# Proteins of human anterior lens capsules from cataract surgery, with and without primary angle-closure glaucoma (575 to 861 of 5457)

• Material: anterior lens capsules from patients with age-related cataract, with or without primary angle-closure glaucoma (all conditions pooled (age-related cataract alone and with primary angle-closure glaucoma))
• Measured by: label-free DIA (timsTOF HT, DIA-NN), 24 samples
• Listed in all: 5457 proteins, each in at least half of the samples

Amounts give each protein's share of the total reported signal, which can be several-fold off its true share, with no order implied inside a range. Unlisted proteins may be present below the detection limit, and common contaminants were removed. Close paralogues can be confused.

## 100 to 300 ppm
• ACADSB – Short/branched chain specific acyl-CoA dehydrogenase, mitochondrial
• ACADVL – Very long-chain specific acyl-CoA dehydrogenase, mitochondrial
• ACP1 – Low molecular weight phosphotyrosine protein phosphatase
• ACTN1 – Alpha-actinin-1
• ACTR1A – Alpha-centractin
• ACTR2 – Actin-related protein 2
• ACTR3 – Actin-related protein 3
• ADNP – Activity-dependent neuroprotector homeobox protein
• AHSG – Alpha-2-HS-glycoprotein
• AIFM1 – Apoptosis-inducing factor 1, mitochondrial
• AK2 – Adenylate kinase 2, mitochondrial
• AK3 – GTP:AMP phosphotransferase AK3, mitochondrial
• AK4 – Adenylate kinase 4, mitochondrial
• AKR1B10 – Aldo-keto reductase family 1 member B10
• ANK3 – Ankyrin-3
• ANP32A – Acidic leucine-rich nuclear phosphoprotein 32 family member A
• ANXA7 – Annexin A7
• AP2A1 – AP-2 complex subunit alpha-1
• APEH – Acylamino-acid-releasing enzyme
• APEX1 – DNA repair nuclease/redox regulator APEX1
• APMAP – Adipocyte plasma membrane-associated protein
• APOB – Apolipoprotein B-100
• AQP5 – Aquaporin-5
• ARL3 – ADP-ribosylation factor-like protein 3
• ARL6IP1 – ADP-ribosylation factor-like protein 6-interacting protein 1
• ARL8B – ADP-ribosylation factor-like protein 8B
• ARPC2 – Actin-related protein 2/3 complex subunit 2
• ARPC4 – Actin-related protein 2/3 complex subunit 4
• ATAD3A – ATPase family AAA domain-containing protein 3A
• ATIC – Bifunctional purine biosynthesis protein ATIC
• ATP2B4 – Plasma membrane calcium-transporting ATPase 4
• ATP6V1E1 – V-type proton ATPase subunit E 1
• C11orf54 – Ester hydrolase C11orf54
• C9 – Complement component C9
• CADM3 – Cell adhesion molecule 3
• CARHSP1 – Calcium-regulated heat-stable protein 1
• CAST – Calpastatin
• CAVIN1 – Caveolae-associated protein 1
• CCDC124 – Coiled-coil domain-containing protein 124
• CCT2 – T-complex protein 1 subunit beta
• CCT5 – T-complex protein 1 subunit epsilon
• CCT7 – T-complex protein 1 subunit eta
• CD47 – Leukocyte surface antigen CD47
• CHST11 – Carbohydrate sulfotransferase 11
• CIRBP – Cold-inducible RNA-binding protein
• CKAP4 – Cytoskeleton-associated protein 4
• CKB – Creatine kinase B-type
• CLCA2 – Calcium-activated chloride channel regulator 2
• CLEC18A – C-type lectin domain family 18 member A
• CMPK1 – UMP-CMP kinase
• CPA6 – Carboxypeptidase A6
• CPNE3 – Copine-3
• CPSF7 – Cleavage and polyadenylation specificity factor subunit 7
• CRYZ – Quinone oxidoreductase
• CSRP2 – Cysteine and glycine-rich protein 2
• CTNND1 – Catenin delta-1
• CYB5R1 – NADH-cytochrome b5 reductase 1
• CYB5R3 – NADH-cytochrome b5 reductase 3
• CZIB – CXXC motif containing zinc binding protein
• DCTN1 – Dynactin subunit 1
• DDX19A – ATP-dependent RNA helicase DDX19A
• DDX39B – Spliceosome RNA helicase DDX39B
• DEFA1/DEFA3 – Neutrophil defensin 1
• DHRS7B – Dehydrogenase/reductase SDR family member 7B
• DHX9 – ATP-dependent RNA helicase A
• DLD – Dihydrolipoyl dehydrogenase, mitochondrial
• ECHS1 – Enoyl-CoA hydratase, mitochondrial
• ECI1 – Enoyl-CoA delta isomerase 1, mitochondrial
• EHD1 – EH domain-containing protein 1
• EIF1AY – Eukaryotic translation initiation factor 1A, Y-chromosomal
• EIF3M – Eukaryotic translation initiation factor 3 subunit M
• EIF4A2 – Eukaryotic initiation factor 4A-II
• EIF4A3 – Eukaryotic initiation factor 4A-III
• EML2 – Echinoderm microtubule-associated protein-like 2
• EPB41 – Protein 4.1
• EPB42 – Protein 4.2
• EWSR1 – RNA-binding protein EWS
• F9 – Coagulation factor IX
• FAH – Fumarylacetoacetase
• FAM169A – Soluble lamin-associated protein of 75 kDa
• FAT1 – Protocadherin Fat 1
• FBLN1 – Fibulin-1
• FH – Fumarate hydratase, mitochondrial
• FLOT1 – Flotillin-1
• FN1 – Fibronectin
• FNBP1L – Formin-binding protein 1-like
• FUNDC2 – FUN14 domain-containing protein 2
• FUS – RNA-binding protein FUS
• FXR2 – RNA-binding protein FXR2
• GALNT3 – Polypeptide N-acetylgalactosaminyltransferase 3
• GBF1 – Golgi-specific brefeldin A-resistance guanine nucleotide exchange factor 1
• GC – Vitamin D-binding protein
• GIPC1 – PDZ domain-containing protein GIPC1
• GLUD1 – Glutamate dehydrogenase 1, mitochondrial
• GLUL – Glutamine synthetase
• GMFB – Glia maturation factor beta
• GNPDA1 – Glucosamine-6-phosphate deaminase 1
• GNPDA2 – Glucosamine-6-phosphate deaminase 2
• GOSR2 – Golgi SNAP receptor complex member 2
• GRHPR – Glyoxylate reductase/hydroxypyruvate reductase
• GSTM1 – Glutathione S-transferase Mu 1
• GTPBP1 – GTP-binding protein 1
• H2AZ1/H2AZ2 – Histone H2A.Z
• HACD2 – Very-long-chain (3R)-3-hydroxyacyl-CoA dehydratase 2
• HEBP2 – Heme-binding protein 2
• HIBADH – 3-hydroxyisobutyrate dehydrogenase, mitochondrial
• HIP1 – Huntingtin-interacting protein 1
• HK1 – Hexokinase-1
• HMGB3 – High mobility group protein B3
• HNRNPH3 – Heterogeneous nuclear ribonucleoprotein H3
• HNRNPUL2 – Heterogeneous nuclear ribonucleoprotein U-like protein 2
• HSD17B12 – Very-long-chain 3-oxoacyl-CoA reductase
• HSD17B2 – 17-beta-hydroxysteroid dehydrogenase type 2
• HYOU1 – Hypoxia up-regulated protein 1
• IGBP1 – Immunoglobulin-binding protein 1
• IGHV3-7 – Immunoglobulin heavy variable 3-7
• IGHV3-72 – Immunoglobulin heavy variable 3-72
• IGKV3D-11/IGKV3-11 – Immunoglobulin kappa variable 3D-11
• IGKV4-1 – Immunoglobulin kappa variable 4-1
• IL17D – Interleukin-17D
• IMMT – MICOS complex subunit MIC60
• IMPA1 – Inositol monophosphatase 1
• IRS2 – Insulin receptor substrate 2
• ISOC2 – Isochorismatase domain-containing protein 2
• IVNS1ABP – Influenza virus NS1A-binding protein
• JUP – Junction plakoglobin
• KHDRBS1 – KH domain-containing, RNA-binding, signal transduction-associated protein 1
• KIAA1671 – Uncharacterized protein KIAA1671
• KNG1 – Kininogen-1
• KPNB1 – Importin subunit beta-1
• LANCL1 – Glutathione S-transferase LANCL1
• LAP3 – Cytosol aminopeptidase
• LHPP – Phospholysine phosphohistidine inorganic pyrophosphate phosphatase
• LIN7C – Protein lin-7 homolog C
• LIPC – Hepatic triacylglycerol lipase
• LMAN1 – Protein ERGIC-53
• LRBA – Lipopolysaccharide-responsive and beige-like anchor protein
• MACF1 – Microtubule-actin cross-linking factor 1, isoforms 1/2/3/4/5
• MAP2K2 – Dual specificity mitogen-activated protein kinase kinase 2
• MAP4 – Microtubule-associated protein 4
• MAPK3 – Mitogen-activated protein kinase 3
• MBP – Myelin basic protein
• MPST – 3-mercaptopyruvate sulfurtransferase
• MT-ND4 – NADH-ubiquinone oxidoreductase chain 4
• MTCH1 – Mitochondrial carrier homolog 1
• MTPN – Myotrophin
• MYH10 – Myosin-10
• NCL – Nucleolin
• NDUFA11 – NADH dehydrogenase [ubiquinone] 1 alpha subcomplex subunit 11
• NDUFA13 – NADH dehydrogenase [ubiquinone] 1 alpha subcomplex subunit 13
• NDUFA4 – Cytochrome c oxidase subunit NDUFA4
• NDUFA4L2 – NADH dehydrogenase [ubiquinone] 1 alpha subcomplex subunit 4-like 2
• NDUFB10 – NADH dehydrogenase [ubiquinone] 1 beta subcomplex subunit 10
• NDUFB3 – NADH dehydrogenase [ubiquinone] 1 beta subcomplex subunit 3
• NDUFB4 – NADH dehydrogenase [ubiquinone] 1 beta subcomplex subunit 4
• NDUFS2 – NADH dehydrogenase [ubiquinone] iron-sulfur protein 2, mitochondrial
• NDUFS5 – NADH dehydrogenase [ubiquinone] iron-sulfur protein 5
• NDUFS7 – NADH dehydrogenase [ubiquinone] iron-sulfur protein 7, mitochondrial
• NEBL – Nebulette
• NID2 – Nidogen-2
• NIF3L1 – NIF3-like protein 1
• NIPSNAP1 – Protein NipSnap homolog 1
• NSF – Vesicle-fusing ATPase
• NUP107 – Nuclear pore complex protein Nup107
• OTUB1 – Ubiquitin thioesterase OTUB1
• PA2G4 – Proliferation-associated protein 2G4
• PABPC4 – Polyadenylate-binding protein 4
• PAFAH1B1 – Platelet-activating factor acetylhydrolase IB subunit beta
• PAFAH1B2 – Platelet-activating factor acetylhydrolase IB subunit alpha2
• PAPLN – Papilin
• PAPSS1 – Bifunctional 3'-phosphoadenosine 5'-phosphosulfate synthase 1
• PARN – Poly(A)-specific ribonuclease PARN
• PAXX – Protein PAXX
• PCBD1 – Pterin-4-alpha-carbinolamine dehydratase
• PDHA1 – Pyruvate dehydrogenase E1 component subunit alpha, somatic form, mitochondrial
• PDHB – Pyruvate dehydrogenase E1 component subunit beta, mitochondrial
• PDS5B – Sister chromatid cohesion protein PDS5 homolog B
• PEA15 – Astrocytic phosphoprotein PEA-15
• PEPD – Xaa-Pro dipeptidase
• PFKM – ATP-dependent 6-phosphofructokinase, muscle type
• PFN2 – Profilin-2
• PGLS – 6-phosphogluconolactonase
• PGRMC1 – Membrane-associated progesterone receptor component 1
• PGRMC2 – Membrane-associated progesterone receptor component 2
• PHPT1 – 14 kDa phosphohistidine phosphatase
• PLP1 – Myelin proteolipid protein
• PLS3 – Plastin-3
• POLR1C – DNA-directed RNA polymerases I and III subunit RPAC1
• PPIE – Peptidyl-prolyl cis-trans isomerase E
• PPL – Periplakin
• PPP1CB – Serine/threonine-protein phosphatase PP1-beta catalytic subunit
• PRDX4 – Peroxiredoxin-4
• PRKACB – cAMP-dependent protein kinase catalytic subunit beta
• PRKAG1 – 5'-AMP-activated protein kinase subunit gamma-1
• PRKCSH – Glucosidase 2 subunit beta
• PRPF8 – Pre-mRNA-processing-splicing factor 8
• PSIP1 – PC4 and SFRS1-interacting protein
• PSMA3 – Proteasome subunit alpha type-3
• PSMA5 – Proteasome subunit alpha type-5
• PSMB1 – Proteasome subunit beta type-1
• PSMB2 – Proteasome subunit beta type-2
• PSMB3 – Proteasome subunit beta type-3
• PSMB4 – Proteasome subunit beta type-4
• PSMB6 – Proteasome subunit beta type-6
• PSMC2 – 26S proteasome regulatory subunit 7
• PSMC3 – 26S proteasome regulatory subunit 6A
• PSMD13 – 26S proteasome non-ATPase regulatory subunit 13
• PSMD2 – 26S proteasome non-ATPase regulatory subunit 2
• PSME1 – Proteasome activator complex subunit 1
• PTBP1 – Polypyrimidine tract-binding protein 1
• PTGES3 – Prostaglandin E synthase 3
• PTPA – Serine/threonine-protein phosphatase 2A activator
• RAB2A – Ras-related protein Rab-2A
• RAB33B – Ras-related protein Rab-33B
• RAC1 – Ras-related C3 botulinum toxin substrate 1
• RARS1 – Arginine--tRNA ligase, cytoplasmic
• RBBP9 – Serine hydrolase RBBP9
• RBM8A – RNA-binding protein 8A
• RHOB – Rho-related GTP-binding protein RhoB
• RIDA – 2-iminobutanoate/2-iminopropanoate deaminase
• RPL13 – Large ribosomal subunit protein eL13
• RPL13A – Large ribosomal subunit protein uL13
• RPL15 – Large ribosomal subunit protein eL15
• RPL17 – Large ribosomal subunit protein uL22
• RPL18A – Large ribosomal subunit protein eL20
• RPL21 – Large ribosomal subunit protein eL21
• RPL28 – Large ribosomal subunit protein eL28
• RPL35A – Large ribosomal subunit protein eL33
• RPL4 – Large ribosomal subunit protein uL4
• RPL5 – Large ribosomal subunit protein uL18
• RPN1 – Dolichyl-diphosphooligosaccharide--protein glycosyltransferase subunit 1
• RPN2 – Dolichyl-diphosphooligosaccharide--protein glycosyltransferase subunit 2
• RPS12 – Small ribosomal subunit protein eS12
• RPS15 – Small ribosomal subunit protein uS19
• RPS19 – Small ribosomal subunit protein eS19
• RPS27 – Small ribosomal subunit protein eS27
• RUVBL1 – RuvB-like 1
• SEPTIN2 – Septin-2
• SERPINB9 – Serpin B9
• SET – Protein SET
• SFRP1 – Secreted frizzled-related protein 1
• SFRP2 – Secreted frizzled-related protein 2
• SH3BGRL3 – SH3 domain-binding glutamic acid-rich-like protein 3
• SLC25A10 – Mitochondrial dicarboxylate carrier
• SLC25A12 – Electrogenic aspartate/glutamate antiporter SLC25A12, mitochondrial
• SLC25A6 – ADP/ATP translocase 3
• SNRPE – Small nuclear ribonucleoprotein E
• SNX1 – Sorting nexin-1
• SOD2 – Superoxide dismutase [Mn], mitochondrial
• SORD – Sorbitol dehydrogenase
• SPCS2 – Signal peptidase complex subunit 2
• SPTA1 – Spectrin alpha chain, erythrocytic 1
• SPTBN1 – Spectrin beta chain, non-erythrocytic 1
• SRI – Sorcin
• SRP72 – Signal recognition particle subunit SRP72
• SRSF1 – Serine/arginine-rich splicing factor 1
• SRSF2 – Serine/arginine-rich splicing factor 2
• SRSF4 – Serine/arginine-rich splicing factor 4
• SSBP1 – Single-stranded DNA-binding protein, mitochondrial
• SSR4 – Translocon-associated protein subunit delta
• STRN – Striatin
• SUCLG2 – Succinate--CoA ligase [GDP-forming] subunit beta, mitochondrial
• SURF4 – Surfeit locus protein 4
• TAGLN3 – Transgelin-3
• TFAP2A – Transcription factor AP-2-alpha
• TINAGL1 – Tubulointerstitial nephritis antigen-like
• TMED2 – Transmembrane emp24 domain-containing protein 2
• TMED9 – Transmembrane emp24 domain-containing protein 9
• TMEM205 – Transmembrane protein 205
• TNFSF13 – Tumor necrosis factor ligand superfamily member 13
• TOLLIP – Toll-interacting protein
• TPT1 – Translationally-controlled tumor protein
• TRIM28 – Transcription intermediary factor 1-beta
• TTR – Transthyretin
• TUBB2A – Tubulin beta-2A chain
• TUBB6 – Tubulin beta-6 chain
• TXNL1 – Thioredoxin-like protein 1
• UBE2D3 – Ubiquitin-conjugating enzyme E2 D3
• UQCR10 – Cytochrome b-c1 complex subunit 9
• UQCRC1 – Cytochrome b-c1 complex subunit 1, mitochondrial
• USP14 – Ubiquitin carboxyl-terminal hydrolase 14
• USP5 – Ubiquitin carboxyl-terminal hydrolase 5
• VASP – Vasodilator-stimulated phosphoprotein
• VCL – Vinculin
• VKORC1 – Vitamin K epoxide reductase complex subunit 1
• WFS1 – Wolframin
• XRCC6 – X-ray repair cross-complementing protein 6